== Bos taurus CLIP2 – CAP-Gly domain containing linker protein 2 [A0A3Q1N033] ==

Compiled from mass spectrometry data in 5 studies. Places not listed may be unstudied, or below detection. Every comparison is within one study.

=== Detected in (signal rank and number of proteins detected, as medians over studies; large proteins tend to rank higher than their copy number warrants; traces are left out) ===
  arcuate nucleus  rank 670 of 4300 (1 study)
  MDBK cells  rank 1300 of 3100 (1 study)
  MDBK cells (Bos taurus with Caprine alphaherpesvirus 1)  rank 1400 of 3100 (1 study)
  endometrial epithelial cells  rank 1200 of 1700 (1 study)
  myoblasts  rank 2500 of 4800 (1 study)
  testis  rank 2500 of 4400 (1 study)

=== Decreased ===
  conventional differentiation medium vs undifferentiated myoblasts in myoblast medium [primary bovine myoblast lines derived from skeletal muscle and expanded in culture]: 1.5x (n=2)